**Dop1a (DOP1 leucine zipper like protein A) in Rattus norvegicus**

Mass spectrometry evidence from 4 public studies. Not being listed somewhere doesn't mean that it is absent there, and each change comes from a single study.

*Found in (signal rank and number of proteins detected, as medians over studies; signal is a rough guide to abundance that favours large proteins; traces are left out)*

frontal cortex | rank 3500 of 6700 (1 study)
cultured neuronal cells | rank 3400 of 6300 (1 study)
INS-1E cells | rank 5000 of 10000 (1 study)

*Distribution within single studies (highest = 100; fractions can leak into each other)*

fractions of INS-1E cells: cytoplasm 100, whole 44, membranes 42, nucleus 26

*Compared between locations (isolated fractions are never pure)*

Rattus norvegicus INS-1E cells | cytoplasm vs total lysate | 1.7x higher (n=3)
Rattus norvegicus INS-1E cells | nucleus vs total lysate | 1.8x lower (n=3)

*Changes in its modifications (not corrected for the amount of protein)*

S1225 phosphorylation (D4A0Y2): differentiated rat L6 myotubes | aripiprazole vs untreated | quantified only in aripiprazole (n=4)
S1253 phosphorylation (D4A0Y2): differentiated rat L6 myotubes | aripiprazole vs untreated | quantified only in aripiprazole (n=4)